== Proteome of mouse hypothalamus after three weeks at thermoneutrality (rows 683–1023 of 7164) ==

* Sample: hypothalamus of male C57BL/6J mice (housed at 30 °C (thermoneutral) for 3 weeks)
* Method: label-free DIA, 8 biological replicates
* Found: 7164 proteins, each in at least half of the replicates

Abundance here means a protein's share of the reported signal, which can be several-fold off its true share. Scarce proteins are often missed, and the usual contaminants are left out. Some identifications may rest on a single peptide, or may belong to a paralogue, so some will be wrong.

Actin-related protein 2/3 complex subunit 2 (Arpc2): 0.019%; Keratin, type II cytoskeletal 8 (Krt8/Prph/Vim/…): 0.019%; Large ribosomal subunit protein eL8 (Rpl7a): 0.019%; Myosin phosphatase Rho-interacting protein (Mprip): 0.019%; 26S proteasome regulatory subunit 4 (Psmc1): 0.019%; Mitochondrial glutamate carrier 2 (Slc25a18): 0.019%; Tropomodulin-2 (Tmod2): 0.019%; Endoplasmic reticulum resident protein 29 (Erp29): 0.019%; Coronin-1A (Coro1a): 0.019%; Band 4.1-like protein 1 (Epb41l1): 0.019%; Cytoplasmic dynein 1 light intermediate chain 1 (Dync1li1): 0.019%; Cadherin-13 (Cdh13): 0.018%; Mitochondrial import inner membrane translocase subunit Tim13 (Timm13): 0.018%.
Ras-related protein Rab-35 (Rab35): 0.018%; Plastin-1 (Pls1/Lcp1/Pls3): 0.018%; Neural cell adhesion molecule L1 (L1cam): 0.018%; Low molecular weight phosphotyrosine protein phosphatase (Acp1): 0.018%; CaM kinase-like vesicle-associated protein (Camkv): 0.018%; Protein NipSnap homolog 2 (Nipsnap2): 0.018%; Alpha-adducin (Add1): 0.018%; PHD finger protein 24 (Phf24): 0.018%; Myotrophin (Mtpn): 0.018%; Protein NDRG4 (Ndrg4): 0.018%; V-type proton ATPase 116 kDa subunit a 2 (Atp6v0a2/Atp6v0a1): 0.018%; Ganglioside-induced differentiation-associated protein 1-like 1 (Gdap1l1): 0.018%; Ras-related protein Rab-5A (Rab5a): 0.018%.
Glutathione S-transferase omega-1 (Gsto1): 0.018%; Leucine-rich single-pass membrane protein 1 (Lsmem1): 0.018%; Branched-chain-amino-acid aminotransferase, cytosolic (Bcat1): 0.018%; Amine oxidase [flavin-containing] B (Maob): 0.018%; Synaptojanin-1 (Synj1): 0.018%; Saccharopine dehydrogenase-like oxidoreductase (Sccpdh): 0.018%; Small ribosomal subunit protein eS21 (Rps21): 0.018%; 1,5-anhydro-D-fructose reductase (Akr1e2): 0.018%; 3-ketoacyl-CoA thiolase, mitochondrial (Acaa2): 0.018%; Small ribosomal subunit protein eS10 (Rps10): 0.018%; Carboxypeptidase E (Cpe): 0.018%; Nuclear transport factor 2 (Nutf2): 0.018%; T-complex protein 1 subunit epsilon (Cct5): 0.018%.
Ubiquilin-2 (Ubqln2): 0.018%; Glycerol-3-phosphate phosphatase (Pgp): 0.018%; NSFL1 cofactor p47 (Nsfl1c): 0.018%; Large ribosomal subunit protein uL22 (Rpl17): 0.018%; Succinate dehydrogenase cytochrome b560 subunit, mitochondrial (Sdhc): 0.018%; Flotillin-1 (Flot1): 0.018%; Serine--tRNA ligase, cytoplasmic (Sars1): 0.018%; Probable ATP-dependent RNA helicase DDX17 (Ddx17/Ddx5): 0.018%; Ras-related protein Rab-10 (Rab10): 0.017%; Guanine nucleotide-binding protein subunit alpha-13 (Gna13): 0.017%; Vacuolar protein sorting-associated protein 35 (Vps35): 0.017%; Proteasome subunit alpha type-7 (Psma7): 0.017%; Very-long-chain (3R)-3-hydroxyacyl-CoA dehydratase 3 (Hacd3): 0.017%.
Protein lin-7 homolog C (Lin7c): 0.017%; Apoptosis-stimulating of p53 protein 1 (Ppp1r13b): 0.017%; Cell cycle control protein 50A (Tmem30a): 0.017%; Acidic leucine-rich nuclear phosphoprotein 32 family member A (Anp32a): 0.017%; Voltage-dependent calcium channel subunit alpha-2/delta-1 (Cacna2d1): 0.017%; ATPase GET3 (Get3): 0.017%; Large ribosomal subunit protein uL1 (Rpl10a): 0.017%; Platelet-activating factor acetylhydrolase IB subunit beta (Pafah1b1): 0.017%; Alpha-1-antitrypsin 1-2 (Serpina1b/Serpina1c/Serpina1d/…): 0.017%; Enoyl-CoA hydratase, mitochondrial (Echs1): 0.017%; Vacuolar protein sorting-associated protein 26A (Vps26a/Vps26b): 0.017%; Microtubule-associated protein 1 light chain 3 beta (Map1lc3b): 0.017%; Sepiapterin reductase (Spr): 0.017%.
UBX domain-containing protein 2B (Ubxn2b): 0.017%; Cytochrome c oxidase subunit 7B, mitochondrial (Cox7b): 0.017%; Serine/arginine-rich splicing factor 5 (Srsf5/Srsf6/Srsf4): 0.017%; ADP-ribosylation factor-like protein 3 (Arl3): 0.017%; ATP-dependent Clp protease proteolytic subunit, mitochondrial (Clpp): 0.017%; Proteasome subunit beta type-1 (Psmb1): 0.017%; S-formylglutathione hydrolase (Esd): 0.017%; Glutathione S-transferase Mu 5 (Gstm5): 0.017%; Disabled homolog 2-interacting protein (Dab2ip): 0.017%; Secretory carrier-associated membrane protein 1 (Scamp1): 0.017%; Translationally-controlled tumor protein (Tpt1): 0.017%; C-terminal-binding protein 1 (Ctbp1/Ctbp2): 0.017%; Vinculin (Vcl): 0.017%.
Serotransferrin (Tf): 0.017%; Mitochondrial carrier homolog 2 (Mtch2): 0.017%; Small ribosomal subunit protein uS10 (Rps20): 0.017%; Hydroxyacylglutathione hydrolase, mitochondrial (Hagh): 0.016%; T-complex protein 1 subunit delta (Cct4): 0.016%; Leucine-rich glioma-inactivated protein 1 (Lgi1): 0.016%; Small ribosomal subunit protein eS12 (Rps12): 0.016%; Hepatoma-derived growth factor-related protein 3 (Hdgfl3): 0.016%; AP-1 complex subunit gamma-1 (Ap1g1): 0.016%; Tropomodulin-1 (Tmod1/Tmod3/Tmod2): 0.016%; Small ribosomal subunit protein uS5 (Rps2): 0.016%; Transportin-1 (Tnpo1): 0.016%; Proteasome subunit alpha type-4 (Psma4): 0.016%.
Opalin (Opalin): 0.016%; Fascin (Fscn1): 0.016%; Proteasome subunit alpha type-2 (Psma2): 0.016%; Glia maturation factor beta (Gmfb): 0.016%; Protein 4.1 (Epb41/Epb41l1): 0.016%; T-complex protein 1 subunit alpha (Tcp1): 0.016%; Disks large homolog 4 (Dlg4): 0.016%; Proteasome subunit alpha type-5 (Psma5): 0.016%; Chondroitin sulfate proteoglycan 5 (Cspg5): 0.016%; Sodium/calcium exchanger 1 (Slc8a1): 0.016%; Proteasome subunit alpha type-3 (Psma3): 0.016%; Ubiquitin-like FUBI-ribosomal protein eS30 fusion protein (Fau): 0.016%; Hepatic and glial cell adhesion molecule (Hepacam): 0.016%.
Chromodomain-helicase-DNA-binding protein 2 (Chd2): 0.016%; NADH dehydrogenase [ubiquinone] 1 beta subcomplex subunit 11, mitochondrial (Ndufb11): 0.016%; Large ribosomal subunit protein eL13 (Rpl13): 0.016%; Heterogeneous nuclear ribonucleoprotein L (Hnrnpl): 0.016%; Aldo-keto reductase family 1 member B1 (Akr1b1): 0.016%; Endonuclease domain-containing 1 protein (Endod1): 0.016%; Thiosulfate sulfurtransferase (Tst): 0.016%; Small ribosomal subunit protein uS17 (Rps11): 0.016%; Small ribosomal subunit protein uS15 (Rps13): 0.016%; NADH dehydrogenase [ubiquinone] 1 beta subcomplex subunit 1 (Ndufb1): 0.016%; Cytosol aminopeptidase (Lap3): 0.016%; Phosphoserine aminotransferase (Psat1): 0.016%; Sodium-coupled neutral amino acid transporter 3 (Slc38a3): 0.016%.
Inactive dipeptidyl peptidase 10 (Dpp10/Dpp6): 0.016%; CD166 antigen (Alcam): 0.016%; Isocitrate dehydrogenase [NADP] cytoplasmic (Idh1): 0.016%; Calcium/calmodulin-dependent protein kinase type II subunit gamma (Camk2g): 0.016%; Sodium/calcium exchanger 2 (Slc8a2): 0.016%; Inorganic pyrophosphatase (Ppa1): 0.016%; Alpha-aminoadipic semialdehyde dehydrogenase (Aldh7a1): 0.016%; Programmed cell death 6-interacting protein (Pdcd6ip): 0.015%; Syntaxin-12 (Stx12): 0.015%; Unconventional myosin-Id (Myo1d): 0.015%; TOM1-like protein 2 (Tom1l2): 0.015%; Heat shock protein 105 kDa (Hsph1): 0.015%; Pterin-4-alpha-carbinolamine dehydratase (Pcbd1): 0.015%.
Calcium-binding protein 39-like (Cab39l): 0.015%; Cytoplasmic FMR1-interacting protein 2 (Cyfip2/Cyfip1): 0.015%; Ganglioside-induced differentiation-associated protein 1 (Gdap1): 0.015%; Glutaminase kidney isoform, mitochondrial (Gls): 0.015%; Transmembrane protein 65 (Tmem65): 0.015%; Syntaxin-binding protein 5-like (Stxbp5l): 0.015%; Hydroxyacyl-coenzyme A dehydrogenase, mitochondrial (Hadh): 0.015%; Tripartite motif-containing protein 2 (Trim2): 0.015%; Large ribosomal subunit protein uL6 (Rpl9): 0.015%; Matrin-3 (Matr3): 0.015%; GMP synthase [glutamine-hydrolyzing] (Gmps): 0.015%; Actin-related protein 2/3 complex subunit 1A (Arpc1a): 0.015%; Large ribosomal subunit protein eL15 (Rpl15): 0.015%.
SH3 domain-binding glutamic acid-rich-like protein 3 (Sh3bgrl3): 0.015%; Protein phosphatase 1 regulatory subunit 7 (Ppp1r7): 0.015%; PRA1 family protein 3 (Arl6ip5): 0.015%; Ornithine aminotransferase, mitochondrial (Oat): 0.015%; Glycine--tRNA ligase (Gars1): 0.015%; Epidermal growth factor receptor substrate 15-like 1 (Eps15l1): 0.015%; Sodium- and chloride-dependent GABA transporter 1 (Slc6a1): 0.015%; Ras-related protein Rap-2a (Rap2a): 0.015%; Cell cycle exit and neuronal differentiation protein 1 (Cend1): 0.015%; Proteasome subunit beta type-2 (Psmb2): 0.015%; Bis(5'-adenosyl)-triphosphatase (Fhit): 0.015%; Glutaredoxin-1 (Glrx): 0.015%; Gephyrin (Gphn): 0.015%.
Inter-alpha-trypsin inhibitor heavy chain H3 (Itih3): 0.015%; Basigin (Bsg): 0.015%; Large ribosomal subunit protein uL24 (Rpl26): 0.015%; Isovaleryl-CoA dehydrogenase, mitochondrial (Ivd): 0.015%; Pro-neuropeptide Y (Npy): 0.015%; Rho GTPase-activating protein 1 (Arhgap1): 0.015%; Acylphosphatase-2 (Acyp2): 0.015%; DnaJ homolog subfamily A member 2 (Dnaja2): 0.015%; Huntingtin-associated protein 1 (Hap1): 0.015%; Acyl-protein thioesterase 1 (Lypla1): 0.015%; Large ribosomal subunit protein eL27 (Rpl27): 0.015%; Asparagine--tRNA ligase, cytoplasmic (Nars1): 0.015%; Cytosolic non-specific dipeptidase (Cndp2): 0.015%.
Large ribosomal subunit protein eL19 (Rpl19): 0.015%; MICOS complex subunit Mic26 (Apoo): 0.015%; Histone H2A.Z (H2az1/H2az2): 0.015%; NADH dehydrogenase [ubiquinone] 1 alpha subcomplex subunit 12 (Ndufa12): 0.015%; Small ribosomal subunit protein eS1 (Rps3a): 0.015%; Protein tweety homolog 1 (Ttyh1): 0.014%; Cysteine-rich protein 2 (Crip2): 0.014%; NADH-ubiquinone oxidoreductase chain 1 (Mtnd1): 0.014%; Vasopressin-neurophysin 2-copeptin (Avp): 0.014%; cAMP-dependent protein kinase type II-beta regulatory subunit (Prkar2b): 0.014%; Myosin light polypeptide 6 (Myl6/Myl6b): 0.014%; ADP-ribosylation factor-like protein 8A (Arl8a/Arl8b): 0.014%; Contactin-associated protein 1 (Cntnap1): 0.014%.
Elongation factor 1-delta (Eef1d): 0.014%; Serine/threonine-protein phosphatase 2A catalytic subunit alpha isoform (Ppp2ca): 0.014%; Aspartoacylase (Aspa): 0.014%; Microtubule-associated protein RP/EB family member 2 (Mapre2): 0.014%; Calcium/calmodulin-dependent protein kinase type II subunit delta (Camk2d): 0.014%; Receptor expression-enhancing protein 5 (Reep5): 0.014%; Oxaloacetate tautomerase Fahd2a, mitochondrial (Fahd2a): 0.014%; Alpha-actinin-3 (Actn3/Actn4/Actn1/…): 0.014%; Glyoxalase domain-containing protein 4 (Glod4): 0.014%; Core histone macro-H2A.1 (Macroh2a1): 0.014%; Large ribosomal subunit protein uL30 (Rpl7): 0.014%; Trifunctional enzyme subunit alpha, mitochondrial (Hadha): 0.014%; G-protein coupled receptor 37-like 1 (Gpr37l1): 0.014%.
Protein phosphatase methylesterase 1 (Ppme1): 0.014%; Atlastin-1 (Atl1): 0.014%; AP2-associated protein kinase 1 (Aak1): 0.014%; Lysophospholipase D GDPD1 (Gdpd1): 0.014%; Long-chain specific acyl-CoA dehydrogenase, mitochondrial (Acadl): 0.014%; Mitochondrial 10-formyltetrahydrofolate dehydrogenase (Aldh1l2/Aldh1l1): 0.014%; Ras-related protein Rab-18 (Rab18): 0.014%; Dematin (Dmtn): 0.014%; Mitochondrial proton/calcium exchanger protein (Letm1): 0.014%; 6-pyruvoyl tetrahydrobiopterin synthase (Pts): 0.014%; Caytaxin (Atcay): 0.014%; Diphosphoinositol polyphosphate phosphohydrolase 1 (Nudt3): 0.014%; NADH-ubiquinone oxidoreductase chain 3 (mt-Nd3): 0.014%.
Prolow-density lipoprotein receptor-related protein 1 (Lrp1): 0.013%; Ketimine reductase mu-crystallin (Crym): 0.013%; Annexin A7 (Anxa7): 0.013%; Mitogen-activated protein kinase kinase kinase 3 (Map3k3): 0.013%; Thioredoxin domain-containing protein 17 (Txndc17): 0.013%; KH domain-containing, RNA-binding, signal transduction-associated protein 1 (Khdrbs1/Khdrbs3/Khdrbs2): 0.013%; Aldehyde dehydrogenase, cytosolic 1 (Aldh1a7/Aldh1a1/Aldh2/…): 0.013%; Neurofibromin (Nf1): 0.013%; Myosin regulatory light chain 12B (Myl12b): 0.013%; Ubiquilin-1 (Ubqln1): 0.013%; Putative lipid scramblase CLPTM1 (Clptm1): 0.013%; Tyrosine--tRNA ligase, cytoplasmic (Yars1): 0.013%; Barrier-to-autointegration factor (Banf1): 0.013%.
Adenosylhomocysteinase (Ahcy): 0.013%; Plasma membrane calcium-transporting ATPase 2 (Atp2b2): 0.013%; Auxilin (Dnajc6): 0.013%; NudC domain-containing protein 3 (Nudcd3): 0.013%; Hyaluronan and proteoglycan link protein 2 (Hapln2): 0.013%; Choline/ethanolamine kinase (Chkb): 0.013%; Glycerol-3-phosphate dehydrogenase [NAD(+)], cytoplasmic (Gpd1/Gpd1l): 0.013%; Protein disulfide-isomerase (P4hb): 0.013%; Serine/threonine-protein phosphatase 2A 55 kDa regulatory subunit B alpha isoform (Ppp2r2a/Ppp2r2c): 0.013%; Serine/arginine-rich splicing factor 1 (Srsf1): 0.013%; Heat shock factor-binding protein 1 (Hsbp1): 0.013%; Transcription intermediary factor 1-beta (Trim28): 0.013%; Pre-rRNA-processing protein TSR2 homolog (Tsr2): 0.013%.
Protein FRA10AC1 homolog (Fra10ac1): 0.013%; Very-long-chain enoyl-CoA reductase (Tecr): 0.013%; Proteasome subunit beta type-7 (Psmb7): 0.013%; Prelamin-A/C (Lmna): 0.013%; Mammalian ependymin-related protein 1 (Epdr1): 0.013%; Mitochondrial import inner membrane translocase subunit Tim10 (Timm10): 0.013%; Tetraspanin-7 (Tspan7): 0.013%; Mitogen-activated protein kinase 3 (Mapk3): 0.013%; Vacuolar protein sorting-associated protein 29 (Vps29): 0.013%; Myosin-11 (Myh11): 0.013%; 3-hydroxyisobutyrate dehydrogenase, mitochondrial (Hibadh): 0.013%; Cytosolic 10-formyltetrahydrofolate dehydrogenase (Aldh1l1): 0.013%; Inosine triphosphate pyrophosphatase (Itpa): 0.013%.
Small ubiquitin-related modifier 2 (Sumo2/Sumo3): 0.013%; Casein kinase II subunit alpha (Csnk2a1): 0.013%; 26S proteasome regulatory subunit 6A (Psmc3): 0.013%; NADP-dependent malic enzyme (Me1): 0.013%; Copine-6 (Cpne6): 0.013%; Reticulocalbin-2 (Rcn2): 0.013%; Protein CutA (Cuta): 0.013%; Kinesin heavy chain isoform 5C (Kif5c/Kif5a/Kif5b): 0.013%; Protein FAM162A (Fam162a): 0.013%; Adenine phosphoribosyltransferase (Aprt): 0.013%; Parvalbumin alpha (Pvalb): 0.013%; Phosphatidate cytidylyltransferase 2 (Cds2): 0.013%; AMP deaminase 2 (Ampd2): 0.013%.
Breast carcinoma-amplified sequence 1 homolog (Bcas1): 0.013%; Spermidine synthase (Srm): 0.013%; Synaptic vesicle glycoprotein 2B (Sv2b): 0.013%; 14 kDa phosphohistidine phosphatase (Phpt1): 0.013%; Sideroflexin-1 (Sfxn1): 0.013%; Sterol carrier protein 2 (Scp2): 0.013%; Alcohol dehydrogenase class-3 (Adh5): 0.013%; DnaJ homolog subfamily B member 4 (Dnajb4): 0.013%; Casein kinase II subunit beta (Csnk2b): 0.013%; Nucleosome assembly protein 1-like 1 (Nap1l1): 0.012%; Glycogen phosphorylase, muscle form (Pygm): 0.012%; Inositol-3-phosphate synthase 1 (Isyna1): 0.012%; Serine hydrolase RBBP9 (Rbbp9): 0.012%.
Synaptosomal-associated protein 47 (Snap47): 0.012%; Large ribosomal subunit protein uL3 (Rpl3): 0.012%; Protein lin-7 homolog B (Lin7b/Lin7c/Lin7a): 0.012%; Dynamin-2 (Dnm2/Dnm3): 0.012%; Pyridoxal-dependent decarboxylase domain-containing protein 1 (Pdxdc1): 0.012%; RNA binding motif protein, X-linked-like-1 (Rbmxl1/Rbmx): 0.012%; Adenylyl cyclase-associated protein 2 (Cap2): 0.012%; Sorting nexin-3 (Snx3/Snx12): 0.012%; PRA1 family protein 2 (Praf2): 0.012%; Large ribosomal subunit protein uL10 (Rplp0): 0.012%; NAD-dependent malic enzyme, mitochondrial (Me2): 0.012%; Disks large homolog 1 (Dlg1): 0.012%; CD9 antigen (Cd9): 0.012%.
Calpain-2 catalytic subunit (Capn2): 0.012%; BAG family molecular chaperone regulator 5 (Bag5): 0.012%; NEDD8-conjugating enzyme Ubc12 (Ube2m): 0.012%; Importin subunit beta-1 (Kpnb1): 0.012%; Nuclear migration protein nudC (Nudc): 0.012%; TAR DNA-binding protein 43 (Tardbp): 0.012%; Serine/threonine-protein phosphatase PP1-gamma catalytic subunit (Ppp1cc): 0.012%; Drebrin (Dbn1): 0.012%; Alanine--tRNA ligase, cytoplasmic (Aars1): 0.012%; Large ribosomal subunit protein eL31 (Rpl31): 0.012%; Heterogeneous nuclear ribonucleoprotein A/B (Hnrnpab): 0.012%; Phosphofurin acidic cluster sorting protein 1 (Pacs1): 0.012%; NADH dehydrogenase [ubiquinone] flavoprotein 3, mitochondrial (Ndufv3): 0.012%.
Neutral amino acid transporter A (Slc1a4): 0.012%; Pyruvate dehydrogenase protein X component, mitochondrial (Pdhx): 0.012%; Histone H2B type 3-B (H2bc26/H2bu2): 0.012%; 26S proteasome regulatory subunit 6B (Psmc4): 0.012%; Ras/Rap GTPase-activating protein SynGAP (Syngap1): 0.012%; SH3-containing GRB2-like protein 3-interacting protein 1 (Sgip1): 0.012%; Trafficking protein particle complex subunit 3 (Trappc3): 0.012%; Disco-interacting protein 2 homolog A (Dip2a): 0.012%; Versican core protein (Vcan): 0.012%; Adenosine kinase (Adk): 0.012%; GTP:AMP phosphotransferase AK3, mitochondrial (Ak3): 0.012%; Alpha-endosulfine (Ensa): 0.012%; Large ribosomal subunit protein eL18 (Rpl18): 0.012%.
Ketosamine-3-kinase (Fn3krp): 0.012%; Serine/arginine-rich splicing factor 2 (Srsf2): 0.012%; Ras-related protein Rab-33B (Rab33b): 0.012%; Small ribosomal subunit protein uS7 (Rps5): 0.012%; Pro-thyrotropin-releasing hormone (Trh): 0.012%; Glutamate--cysteine ligase catalytic subunit (Gclc): 0.012%; Actin-related protein 2/3 complex subunit 5 (Arpc5): 0.012%; AP-3 complex subunit beta-2 (Ap3b2/Ap3b1): 0.012%; Tuberin (Tsc2): 0.012%; Adenylosuccinate synthetase isozyme 2 (Adss2): 0.012%; Calcyclin-binding protein (Cacybp): 0.012%; 3-hydroxyisobutyryl-CoA hydrolase, mitochondrial (Hibch): 0.012%; Alpha-actinin-4 (Actn4): 0.012%.
Prefoldin subunit 6 (Pfdn6): 0.012%; MICOS complex subunit Mic19 (Chchd3): 0.012%; Serine/threonine-protein phosphatase 2A 56 kDa regulatory subunit epsilon isoform (Ppp2r5e): 0.012%; Tubulin alpha chain-like 3 (Tubal3): 0.012%; UV excision repair protein RAD23 homolog A (Rad23a/Rad23b): 0.012%; Acyl-protein thioesterase 2 (Lypla2): 0.012%; Catechol O-methyltransferase domain-containing protein 1 (Comtd1): 0.012%; Small ribosomal subunit protein eS17 (Rps17): 0.011%; Enoyl-CoA delta isomerase 1, mitochondrial (Eci1): 0.011%; Traf2 and NCK-interacting protein kinase (Tnik/Map4k4/Mink1): 0.011%; Lamin-B2 (Lmnb2): 0.011%; BTB/POZ domain-containing protein KCTD16 (Kctd16/Kctd12): 0.011%; Catenin beta-1 (Ctnnb1): 0.011%.
Tubulin-specific chaperone A (Tbca): 0.011%; Small ribosomal subunit protein RACK1 (Rack1): 0.011%; Ras-related protein Rab-21 (Rab21): 0.011%.